== Mouse whole-brain proteome at 4 weeks compared with 1 week of age [1-255 of 3582] ==

Whole brains were taken from C57BL/6J mice of both sexes at 1 and 4 weeks after birth, after saline perfusion, and compared by label-free data-independent acquisition mass spectrometry. This interval spans weaning, when much of the mouse brain's myelination and synaptic maturation takes place.

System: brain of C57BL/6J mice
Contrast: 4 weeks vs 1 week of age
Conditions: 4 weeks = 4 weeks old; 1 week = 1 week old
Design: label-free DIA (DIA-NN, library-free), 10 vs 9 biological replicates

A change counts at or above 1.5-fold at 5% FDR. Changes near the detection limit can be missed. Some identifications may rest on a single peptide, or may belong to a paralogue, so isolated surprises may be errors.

Of 7872 proteins compared, 1903 were higher and 1679 lower in “4 weeks” than in “1 week”.

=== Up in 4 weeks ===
Plp1 (Myelin proteolipid protein) [P60202]: 180-fold, 10/10 agree; Mog (Myelin-oligodendrocyte glycoprotein) [Q61885]: 110-fold, 10/10 agree; Mobp (Myelin-associated oligodendrocyte basic protein) [Q9D2P8]: 110-fold, 10/10 agree; Cldn11 (Claudin-11) [Q60771]: 110-fold, 10/10 agree; Mbp (Myelin basic protein) [P04370]: 100-fold, 10/10 agree; Mag (Myelin-associated glycoprotein) [P20917]: 49-fold, 10/10 agree; Cnp (2',3'-cyclic-nucleotide 3'-phosphodiesterase) [P16330]: 38-fold, 10/10 agree; Tspan2 (Tetraspanin-2) [Q922J6]: 28-fold, 10/10 agree; Pllp (Plasmolipin) [Q9DCU2]: 22-fold, 10/10 agree.
Kcnc3 (Voltage-gated potassium channel KCNC3) [Q63959]: 20-fold, 10/10 agree; Map6d1 (MAP6 domain-containing protein 1) [Q14BB9]: 18-fold, 10/10 agree; Polr1b (DNA-directed RNA polymerase I subunit RPA2) [P70700]: 14-fold, 6/6 agree; Enpp6 (Glycerophosphocholine cholinephosphodiesterase ENPP6) [Q8BGN3]: 14-fold, 10/10 agree; Lgi3 (Leucine-rich repeat LGI family member 3) [Q8K406]: 14-fold, 10/10 agree; Gpd1 (Glycerol-3-phosphate dehydrogenase [NAD(+)], cytoplasmic) [P13707]: 14-fold, 10/10 agree; Cd82 (CD82 antigen) [P40237]: 12-fold, 10/10 agree; Tppp (Tubulin polymerization-promoting protein) [Q7TQD2]: 12-fold, 10/10 agree; S100b (Protein S100-B) [P50114]: 12-fold, 10/10 agree.
Sirt2 (NAD-dependent protein deacetylase sirtuin-2) [Q8VDQ8]: 12-fold, 10/10 agree; Scn4b (Sodium channel regulatory subunit beta-4) [Q7M729]: 12-fold, 10/10 agree; Ccsap (Centriole, cilia and spindle-associated protein) [Q8QZT2]: 11-fold, 10/10 agree; Pvalb (Parvalbumin alpha) [P32848]: 11-fold, 10/10 agree; Gpr37l1 (G-protein coupled receptor 37-like 1) [Q99JG2]: 11-fold, 10/10 agree; Ppp1r16b (Protein phosphatase 1 regulatory inhibitor subunit 16B) [Q8VHQ3]: 10-fold, 10/10 agree; Acot11 (Acyl-coenzyme A thioesterase 11) [Q8VHQ9]: 10-fold, 10/10 agree; Wrn (Bifunctional 3'-5' exonuclease/ATP-dependent helicase WRN) [O09053]: 10-fold, 10/10 agree; Synpo (Synaptopodin) [Q8CC35]: 10-fold, 10/10 agree.
Adss1 (Adenylosuccinate synthetase isozyme 1) [P28650]: 10-fold, 10/10 agree; Sfrp1 (Secreted frizzled-related protein 1) [Q8C4U3]: 9.7-fold, 2/2 agree; Ca14 (Carbonic anhydrase 14) [Q9WVT6]: 9.5-fold, 10/10 agree; Pxdn (Peroxidasin homolog) [Q3UQ28]: 9.5-fold, 10/10 agree; Rsbn1l (Round spermatid basic protein 1-like) [D3Z0K6]: 9.3-fold, 2/2 agree; Slc17a7 (Vesicular glutamate transporter 1) [Q3TXX4]: 9.3-fold, 10/10 agree; Slc1a2 (Excitatory amino acid transporter 2) [P43006]: 9.3-fold, 10/10 agree; Kcna2 (Potassium voltage-gated channel subfamily A member 2) [P63141]: 9.2-fold, 10/10 agree; Nefh (Neurofilament heavy polypeptide) [P19246]: 9.1-fold, 10/10 agree.
Cryab (Alpha-crystallin B chain) [P23927]: 8.9-fold, 10/10 agree; Siglec1 (Sialoadhesin) [Q62230]: 8.9-fold, 2/2 agree; Scn2b (Sodium channel regulatory subunit beta-2) [Q56A07]: 8.8-fold, 10/10 agree; Mt1 (Metallothionein-1) [P02802]: 8.7-fold, 10/10 agree; Syt2 (Synaptotagmin-2) [P46097]: 8.7-fold, 10/10 agree; Padi2 (Protein-arginine deiminase type-2) [Q08642]: 8.6-fold, 10/10 agree; Cd38 (ADP-ribosyl cyclase/cyclic ADP-ribose hydrolase 1) [P56528]: 8.6-fold, 10/10 agree; Bcas1 (Breast carcinoma-amplified sequence 1 homolog) [Q80YN3]: 8.3-fold, 10/10 agree; C6 (Complement component C6) [E9Q6D8]: 8.3-fold, 8/8 agree.
Ankrd29 (Ankyrin repeat domain 29) [D3YVV3]: 8.2-fold, 10/10 agree; Nudt17 (m7GpppN-mRNA hydrolase NUDT17) [Q9CWD3]: 8.1-fold, 7/7 agree; Aldoart1 (Fructose-bisphosphate aldolase) [A6ZI46]: 8.1-fold, 6/6 agree; Pcdhgc5 (Pcdhgc5 protein) [Q91XW9]: 8-fold, 10/10 agree; Camk2a (Calcium/calmodulin-dependent protein kinase type II subunit alpha) [P11798]: 7.8-fold, 10/10 agree; Septin4 (Septin-4) [P28661]: 7.8-fold, 10/10 agree; Rgs14 (Regulator of G-protein signaling 14) [P97492]: 7.8-fold, 10/10 agree; Eps8l2 (Epidermal growth factor receptor kinase substrate 8-like protein 2) [Q99K30]: 7.7-fold, 10/10 agree; Cntnap1 (Contactin-associated protein 1) [O54991]: 7.6-fold, 10/10 agree.
Cpne9 (Copine-9) [Q1RLL3]: 7.6-fold, 10/10 agree; Gjc3 (Gap junction gamma-3 protein) [Q921C1]: 7.6-fold, 10/10 agree; Septin8 (Septin-8) [Q8CHH9]: 7.5-fold, 10/10 agree; Itpka (Inositol-trisphosphate 3-kinase A) [Q8R071]: 7.4-fold, 10/10 agree; Slc30a3 (Probable proton-coupled zinc antiporter SLC30A3) [P97441]: 7.4-fold, 10/10 agree; Scn1b (Sodium channel regulatory subunit beta-1) [P97952]: 7.3-fold, 10/10 agree; Cacng3 (Voltage-dependent calcium channel gamma-3 subunit) [Q9JJV5]: 7.3-fold, 10/10 agree; Itpr1 (Inositol 1,4,5-trisphosphate-gated calcium channel ITPR1) [P11881]: 7.2-fold, 10/10 agree; Pcp2 (Purkinje cell protein 2) [P12660]: 7.1-fold, 9/10 agree.
Setd7 (Histone-lysine N-methyltransferase SETD7) [Q8VHL1]: 7.1-fold, 10/10 agree; Kcnj10 (ATP-sensitive inward rectifier potassium channel 10) [Q9JM63]: 7-fold, 10/10 agree; Plekhb1 (Pleckstrin homology domain-containing family B member 1) [Q9QYE9]: 7-fold, 10/10 agree; Pacsin1 (Protein kinase C and casein kinase substrate in neurons protein 1) [Q61644]: 7-fold, 10/10 agree; Omg (Oligodendrocyte-myelin glycoprotein) [Q63912]: 6.9-fold, 10/10 agree; Myo5b (Unconventional myosin-Vb) [P21271]: 6.9-fold, 7/7 agree; Icam5 (Intercellular adhesion molecule 5) [Q60625]: 6.9-fold, 10/10 agree; Chrm4 (Muscarinic acetylcholine receptor M4) [P32211]: 6.9-fold, 8/8 agree; Vamp1 (Vesicle-associated membrane protein 1) [Q62442]: 6.8-fold, 10/10 agree.
Ly6c1 (Lymphocyte antigen 6C1) [P0CW02]: 6.8-fold, 10/10 agree; Rtkn (Rhotekin) [Q8C6B2]: 6.7-fold, 10/10 agree; Tnr (Tenascin-R) [Q8BYI9]: 6.7-fold, 10/10 agree; Ca4 (Carbonic anhydrase 4) [Q64444]: 6.6-fold, 10/10 agree; Cmtm5 (CKLF-like MARVEL transmembrane domain-containing protein 5) [Q9D6G9]: 6.6-fold, 10/10 agree; Spata2l (Spermatogenesis-associated protein 2-like protein) [Q8BNN1]: 6.6-fold, 10/10 agree; Fxyd1 (Phospholemman) [Q9Z239]: 6.6-fold, 10/10 agree; Them6 (Protein THEM6) [Q80ZW2]: 6.5-fold, 10/10 agree; Cyp2d22 (Cytochrome P450) [Q9JKY7]: 6.5-fold, 10/10 agree.
Serpinb1a (Leukocyte elastase inhibitor A) [Q9D154]: 6.5-fold, 10/10 agree; Jam3 (Junctional adhesion molecule C) [Q9D8B7]: 6.4-fold, 10/10 agree; Lynx1 (Ly-6/neurotoxin-like protein 1) [P0DP60]: 6.4-fold, 10/10 agree; Gprc5b (G-protein coupled receptor family C group 5 member B) [Q923Z0]: 6.4-fold, 10/10 agree; Kcnj4 (Inward rectifier potassium channel 4) [P52189]: 6.4-fold, 10/10 agree; Rhog (Rho-related GTP-binding protein RhoG) [P84096]: 6.3-fold, 10/10 agree; Scrn3 (Secernin-3) [Q3TMH2]: 6.3-fold, 10/10 agree; Hapln4 (Hyaluronan and proteoglycan link protein 4) [Q80WM4]: 6.3-fold, 10/10 agree.

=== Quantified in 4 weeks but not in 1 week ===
Opalin (Opalin) [Q7M750]: 10/10 replicates; Ppp1r14a (Protein phosphatase 1 regulatory subunit 14A) [Q91VC7]: 10/10 replicates; Cbln3 (Cerebellin-3) [Q9JHG0]: 10/10 replicates; Dao (D-amino-acid oxidase) [P18894]: 9/10 replicates; Phospho1 (Phosphoethanolamine/phosphocholine phosphatase) [Q8R2H9]: 10/10 replicates; Daam2 (Disheveled-associated activator of morphogenesis 2) [Q80U19]: 10/10 replicates; Cep76 (Centrosomal protein of 76 kDa) [Q0VEJ0]: 9/10 replicates; Gabra6 (Gamma-aminobutyric acid receptor subunit alpha-6) [P16305]: 9/10 replicates.
Rin1 (Ras and Rab interactor 1) [Q921Q7]: 10/10 replicates; Josd2 (Josephin-2) [Q9CR30]: 10/10 replicates; Acad12 (Acyl-Coenzyme A dehydrogenase family, member 12) [D3Z7X0]: 10/10 replicates; Gabrd (Gamma-aminobutyric acid receptor subunit delta) [P22933]: 10/10 replicates; Ca7 (Carbonic anhydrase 7) [Q9ERQ8]: 10/10 replicates; Yjefn3 (YjeF N-terminal domain-containing protein 3) [F6W8I0]: 9/10 replicates; Serpinb1b (Leukocyte elastase inhibitor B) [Q8VHP7]: 10/10 replicates; Fa2h (Fatty acid 2-hydroxylase) [Q5MPP0]: 10/10 replicates.
Mertk (Tyrosine-protein kinase Mer) [Q60805]: 10/10 replicates; Klhdc7a (Kelch domain-containing protein 7A) [A2APT9]: 10/10 replicates; Thbs4 (Thrombospondin-4) [Q9Z1T2]: 8/10 replicates; Arsg (Arylsulfatase G) [Q3TYD4]: 10/10 replicates; Ptpn3 (Tyrosine-protein phosphatase non-receptor type 3) [A2ALK8]: 10/10 replicates; S1pr5 (Sphingosine 1-phosphate receptor 5) [Q91X56]: 10/10 replicates; Acat3 (Acetyl-Coenzyme A acetyltransferase 3) [Q80X81]: 8/10 replicates; Vip (VIP peptides) [P32648]: 10/10 replicates.
Ace2 (Angiotensin-converting enzyme 2) [Q8R0I0]: 10/10 replicates; Aoc3 (Amine oxidase [copper-containing] 3) [O70423]: 8/10 replicates; Tspan33 (Tetraspanin-33) [Q8R3S2]: 9/10 replicates; Pdlim2 (PDZ and LIM domain protein 2) [Q8R1G6]: 8/10 replicates; Ttyh2 (Protein tweety homolog 2) [Q3TH73]: 9/10 replicates; Plekhg5 (Pleckstrin homology domain-containing family G member 5) [Q66T02]: 10/10 replicates; Fam81a (Protein FAM81A) [Q3UXZ6]: 10/10 replicates; Endou (Uridylate-specific endoribonuclease) [Q3V188]: 8/10 replicates.
Ago3 (Protein argonaute-3) [Q8CJF9]: 8/10 replicates; Gas2 (Growth arrest-specific protein 2) [P11862]: 9/10 replicates; Cd59a (CD59A glycoprotein) [O55186]: 8/10 replicates; Arc (Activity-regulated cytoskeleton-associated protein) [Q9WV31]: 10/10 replicates; Pde8a (High affinity cAMP-specific and IBMX-insensitive 3',5'-cyclic phosphodiesterase 8A) [O88502]: 10/10 replicates; Gjc2 (Gap junction gamma-2 protein) [Q8BQU6]: 9/10 replicates; Unc80 (Protein unc-80 homolog) [Q8BLN6]: 10/10 replicates; Gja4 (Gap junction alpha-4 protein) [P28235]: 9/10 replicates.
Ccdc28a (Coiled-coil domain-containing 28A) [Q8CEI3]: 8/10 replicates; Ucp3 (Putative mitochondrial transporter UCP3) [P56501]: 10/10 replicates; Pyurf (Protein preY, mitochondrial) [Q9D1C3]: 9/10 replicates; S100a9 (Protein S100-A9) [P31725]: 8/10 replicates; Pkib (cAMP-dependent protein kinase inhibitor beta) [Q04758]: 10/10 replicates; Napepld (N-acyl-phosphatidylethanolamine-hydrolyzing phospholipase D) [Q8BH82]: 9/10 replicates; Fam13c (Protein FAM13C) [Q9DBR2]: 9/10 replicates; Ceacam1 (Cell adhesion molecule CEACAM1) [P31809]: 8/10 replicates.
Smim1 (Small integral membrane protein 1) [P0C8K7]: 10/10 replicates.

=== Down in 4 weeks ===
Ryr1 (Ryanodine receptor 1) [E9PZQ0]: 13-fold, 6/7 agree; Trim67 (Tripartite motif-containing protein 67) [Q505D9]: 12-fold, 9/9 agree; Cd276 (CD276 antigen) [Q8VE98]: 11-fold, 9/9 agree; Casp3 (Caspase-3) [P70677]: 10-fold, 10/10 agree; Plekha2 (Pleckstrin homology domain-containing family A member 2) [Q9ERS5]: 9.9-fold, 5/5 agree; Shtn1 (Shootin-1) [Q8K2Q9]: 9.4-fold, 9/9 agree; Kif21b (Kinesin-like protein KIF21B) [Q9QXL1]: 9.2-fold, 10/10 agree; Nt5dc2 (5'-nucleotidase domain-containing 2) [A0A2I3BR81]: 9.1-fold, 9/9 agree; Ybx1 (Y-box-binding protein 1) [P62960]: 8.5-fold, 10/10 agree; Dcx (Neuronal migration protein doublecortin) [O88809]: 8-fold, 10/10 agree; Rdh12 (Retinol dehydrogenase 12) [Q8BYK4]: 7.9-fold, 5/5 agree; Pkp2 (Plakophilin-2) [Q9CQ73]: 7.9-fold, 8/9 agree; Ybx3 (Y-box-binding protein 3) [Q9JKB3]: 7.8-fold, 10/10 agree; Cxadr (Coxsackievirus and adenovirus receptor homolog) [P97792]: 7.4-fold, 10/10 agree; Slc35f1 (Solute carrier family 35 member F1) [Q8BGK5]: 6.7-fold, 7/7 agree; Dynlt1 (Dynein light chain Tctex-type 1) [P51807]: 6.7-fold, 10/10 agree; AW551984 (Expressed sequence AW551984) [Q8BGF0]: 6.4-fold, 9/9 agree; Pkp3 (Plakophilin-3) [Q9QY23]: 6.3-fold, 7/7 agree; Panx1 (Pannexin-1) [Q9JIP4]: 6.2-fold, 7/7 agree; Fabp7 (Fatty acid-binding protein, brain) [P51880]: 6.2-fold, 10/10 agree; Igsf3 (Immunoglobulin superfamily member 3) [Q6ZQA6]: 6.1-fold, 10/10 agree; Jpt1 (Jupiter microtubule associated homolog 1) [P97825]: 6-fold, 10/10 agree; Alkbh8 (tRNA (carboxymethyluridine(34)-5-O)-methyltransferase ALKBH8) [Q80Y20]: 5.8-fold, 3/3 agree; Stmn2 (Stathmin-2) [P55821]: 5.8-fold, 10/10 agree; Ngfr (Tumor necrosis factor receptor superfamily member 16) [Q9Z0W1]: 5.8-fold, 3/3 agree; Znf428 (Zinc finger protein 428) [Q8C1M2]: 5.7-fold, 10/10 agree.
Ebf3 (Transcription factor COE3) [O08791]: 5.6-fold, 3/3 agree; Igfbp2 (Insulin-like growth factor-binding protein 2) [P47877]: 5.6-fold, 7/7 agree; Pmp2 (Myelin P2 protein) [P24526]: 5.4-fold, 7/7 agree; Tarbp2 (RISC-loading complex subunit TARBP2) [P97473]: 5.2-fold, 2/2 agree; Crabp1 (Cellular retinoic acid-binding protein 1) [P62965]: 5.2-fold, 9/9 agree; Ahsg (Alpha-2-HS-glycoprotein) [P29699]: 5.1-fold, 10/10 agree; Tubb2b (Tubulin beta-2B chain) [Q9CWF2]: 5.1-fold, 10/10 agree; H1-3 (Histone H1.3) [P43277]: 5-fold, 8/8 agree; Maged2 (MAGE family member D2) [Q9ER67]: 4.9-fold, 10/10 agree; Gpx7 (Glutathione peroxidase 7) [Q99LJ6]: 4.8-fold, 6/6 agree; Shpk (Sedoheptulokinase) [Q9D5J6]: 4.7-fold, 5/5 agree; Pafah1b3 (Platelet-activating factor acetylhydrolase IB subunit alpha1) [Q61205]: 4.7-fold, 10/10 agree; Dnmt3a (DNA (cytosine-5)-methyltransferase 3A) [O88508]: 4.7-fold, 10/10 agree; Bzw2 (eIF5-mimic protein 1) [Q91VK1]: 4.6-fold, 10/10 agree; Tmeff1 (Tomoregulin-1) [Q6PFE7]: 4.6-fold, 10/10 agree; Pcna (Proliferating cell nuclear antigen) [P17918]: 4.6-fold, 10/10 agree; Tns2 (Tensin-2) [Q8CGB6]: 4.6-fold, 9/9 agree; Pgap4 (GPI-N-acetylgalactosamine transferase PGAP4) [Q91YV9]: 4.6-fold, 10/10 agree; Svbp (Small vasohibin-binding protein) [Q99LQ4]: 4.4-fold, 6/6 agree; Nasp (Nuclear autoantigenic sperm protein) [Q99MD9]: 4.4-fold, 10/10 agree; Lrch2 (Leucine-rich repeat and calponin homology domain-containing protein 2) [Q3UMG5]: 4.4-fold, 8/8 agree; Ddx39a (ATP-dependent RNA helicase DDX39A) [Q8VDW0]: 4.4-fold, 10/10 agree; Mapk6 (Mitogen-activated protein kinase 6) [Q61532]: 4.4-fold, 10/10 agree; Nes (Nestin) [Q6P5H2]: 4.4-fold, 10/10 agree; Swi5 (DNA repair protein SWI5 homolog) [Q8K3D3]: 4.3-fold, 9/9 agree; Ccdc121rt1 (Coiled-coil domain-containing 121, retrogene 1) [E9Q6D3]: 4.3-fold, 10/10 agree.
Col1a1 (Collagen alpha-1(I) chain) [P11087]: 4.3-fold, 9/10 agree; Magee2 (MAGE family member E2) [Q52KG3]: 4.3-fold, 10/10 agree; Ppic (Peptidyl-prolyl cis-trans isomerase C) [P30412]: 4.3-fold, 3/3 agree; Dhx57 (Putative ATP-dependent RNA helicase DHX57) [Q6P5D3]: 4.2-fold, 10/10 agree; Rnf2 (E3 ubiquitin-protein ligase RING2) [Q9CQJ4]: 4.2-fold, 9/9 agree; Coprs (Coordinator of PRMT5 and differentiation stimulator) [Q9CQ13]: 4.2-fold, 2/2 agree; Slc36a4 (Neutral amino acid uniporter 4) [Q8CH36]: 4.1-fold, 4/4 agree; Dhfr (Dihydrofolate reductase) [P00375]: 4.1-fold, 7/7 agree; Fads2 (Acyl-CoA 6-desaturase) [Q9Z0R9]: 4.1-fold, 10/10 agree; Vangl2 (Vang-like protein 2) [Q91ZD4]: 4.1-fold, 10/10 agree; Ptn (Pleiotrophin) [P63089]: 4.1-fold, 10/10 agree; Pacc1 (Proton-activated chloride channel) [Q9D771]: 4.1-fold, 7/7 agree; Rexo4 (RNA exonuclease 4) [Q6PAQ4]: 4-fold, 3/3 agree; Nhsl3 (NHS-like protein 3) [A2A7S8]: 4-fold, 8/8 agree; Hmgb3 (High mobility group protein B3) [O54879]: 3.9-fold, 10/10 agree; Marcksl1 (MARCKS-related protein) [P28667]: 3.9-fold, 10/10 agree; Nol4l (Nucleolar protein 4-like) [Q6DIB4]: 3.9-fold, 6/6 agree; Vash1 (Tubulinyl-Tyr carboxypeptidase 1) [Q8C1W1]: 3.9-fold, 6/6 agree; Sh2b2 (SH2B adapter protein 2) [Q9JID9]: 3.9-fold, 7/7 agree; Med30 (Mediator of RNA polymerase II transcription subunit 30) [Q9CQI9]: 3.9-fold, 9/9 agree; Fads3 (Fatty acid desaturase 3) [Q9JJE7]: 3.9-fold, 5/5 agree; Prkra (Interferon-inducible double-stranded RNA-dependent protein kinase activator A) [Q9WTX2]: 3.8-fold, 10/10 agree; Fnbp4 (Formin-binding protein 4) [Q6ZQ03]: 3.8-fold, 8/8 agree; Stmn1 (Stathmin) [P54227]: 3.8-fold, 10/10 agree; Nectin2 (Nectin-2) [P32507]: 3.8-fold, 5/5 agree; Amz2 (Archaemetzincin-2) [Q400C8]: 3.8-fold, 10/10 agree.
Srsf9 (Serine/arginine-rich splicing factor 9) [Q9D0B0]: 3.8-fold, 10/10 agree; Pcgf2 (Polycomb group RING finger protein 2) [P23798]: 3.8-fold, 3/3 agree; Uggt2 (UDP-glucose glycoprotein glucosyltransferase 2) [E9Q4X2]: 3.7-fold, 2/2 agree; Nr2f1 (COUP transcription factor 1) [Q60632]: 3.7-fold, 7/7 agree; Zfp644 (Zinc finger protein 644) [E9QA22]: 3.7-fold, 2/2 agree; Dpf1 (Zinc finger protein neuro-d4) [Q9QX66]: 3.7-fold, 9/9 agree; Ehmt1 (Histone-lysine N-methyltransferase EHMT1) [Q5DW34]: 3.7-fold, 2/2 agree; Dchs1 (Protocadherin-16) [E9PVD3]: 3.7-fold, 10/10 agree; Tma16 (Translation machinery-associated protein 16) [Q9CR02]: 3.6-fold, 2/2 agree; Rrm1 (Ribonucleoside-diphosphate reductase large subunit) [P07742]: 3.6-fold, 10/10 agree.

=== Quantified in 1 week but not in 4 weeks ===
Nebl (Nebulette) [Q0II04]: 8/9 replicates; Tnfaip8l1 (Tumor necrosis factor alpha-induced protein 8-like protein 1) [Q8K288]: 9/9 replicates; Eed (Polycomb protein EED) [Q921E6]: 9/9 replicates; Sdc1 (Syndecan-1) [P18828]: 9/9 replicates; Pla2g4e (Cytosolic phospholipase A2 epsilon) [Q50L42]: 8/9 replicates; Npm3 (Nucleoplasmin-3) [Q9CPP0]: 9/9 replicates; Atad2b (ATPase family, AAA domain-containing 2B) [E9Q166]: 9/9 replicates; Shmt1 (Serine hydroxymethyltransferase, cytosolic) [P50431]: 9/9 replicates; Dach1 (Dachshund homolog 1) [Q9QYB2]: 9/9 replicates; Med10 (Mediator of RNA polymerase II transcription subunit 10) [Q9CXU0]: 8/9 replicates; Pfkfb4 (6-phosphofructo-2-kinase/fructose-2,6-bisphosphatase 4) [Q6DTY7]: 9/9 replicates; Kct2 (Keratinocyte-associated transmembrane protein 2) [Q8K201]: 9/9 replicates; Smoc1 (SPARC-related modular calcium-binding protein 1) [Q8BLY1]: 9/9 replicates.
Prpf39 (Pre-mRNA-processing factor 39) [Q8K2Z2]: 8/9 replicates; Ift27 (Intraflagellar transport protein 27 homolog) [Q9D0P8]: 9/9 replicates; Nradd (Death domain-containing membrane protein NRADD) [Q8CJ26]: 9/9 replicates; Apba3 (Amyloid-beta A4 precursor protein-binding family A member 3) [O88888]: 8/9 replicates; Nsd2 (Histone-lysine N-methyltransferase NSD2) [Q8BVE8]: 9/9 replicates; Imp3 (U3 small nucleolar ribonucleoprotein protein IMP3) [Q921Y2]: 9/9 replicates; Bloc1s5 (Biogenesis of lysosome-related organelles complex 1 subunit 5) [Q8R015]: 8/9 replicates; Natd1 (Protein NATD1) [Q9DBW3]: 9/9 replicates; Rbm15b (Putative RNA-binding protein 15B) [Q6PHZ5]: 9/9 replicates; Igf2bp2 (Insulin-like growth factor 2 mRNA-binding protein 2) [Q5SF07]: 9/9 replicates; Gtf2h5 (General transcription factor IIH subunit 5) [Q8K2X8]: 8/9 replicates; Pdzd2 (PDZ domain-containing 2) [E9Q1M1]: 9/9 replicates; Pbk (Lymphokine-activated killer T-cell-originated protein kinase) [Q9JJ78]: 9/9 replicates.
Med27 (Mediator of RNA polymerase II transcription subunit 27) [Q9DB40]: 9/9 replicates; Ncapd2 (Condensin complex subunit 1) [Q8K2Z4]: 9/9 replicates; Uck2 (Uridine-cytidine kinase 2) [Q99PM9]: 8/9 replicates.

Myelin proteins made by oligodendrocytes rise the most, including Plp1, Mog, Mobp, Mbp, Cldn11 and Mag, each by about 50- to 180-fold. Markers of immature and migrating neurons fall, among them doublecortin, stathmin-2 and the radial glia protein Fabp7. Because the whole brain was sampled, the changes mix shifts in cell composition with changes within cells.